Gtf2h3 General transcription factor IIH subunit 3, Rattus norvegicus

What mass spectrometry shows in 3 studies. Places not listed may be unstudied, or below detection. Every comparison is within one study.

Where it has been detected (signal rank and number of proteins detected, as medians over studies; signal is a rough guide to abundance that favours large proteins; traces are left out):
  spermatids  rank 2800 of 4200 (1 study)
  spermatocytes  rank 2800 of 4300 (1 study)
  INS-1E cells  rank 5000 of 10000 (1 study)
  cultured neuronal cells  rank 4100 of 6300 (1 study)

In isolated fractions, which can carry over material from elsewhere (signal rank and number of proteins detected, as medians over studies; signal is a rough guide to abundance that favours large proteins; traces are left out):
  INS-1E cells, nucleus  rank 2700 of 9300 (1 study)

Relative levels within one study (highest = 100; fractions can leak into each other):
  fractions of INS-1E cells: nucleus 100, membranes 68, whole 39

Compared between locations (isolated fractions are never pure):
  nucleus vs total lysate — Rattus norvegicus INS-1E cells — 2.4x higher (n=3)